Retinol dehydrogenase 5 (11-cis/9-cis) (rdh5) in Danio rerio

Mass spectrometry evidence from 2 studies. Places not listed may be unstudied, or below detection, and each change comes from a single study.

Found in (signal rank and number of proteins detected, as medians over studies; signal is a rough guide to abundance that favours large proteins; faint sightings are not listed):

• larva — no. 850 of 6000 (1 study)
• eye — no. 1100 of 2700 (1 study)

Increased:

• whole eyes of adult zebrafish | bbs1 knockout vs wild type | 2.6× (n=4)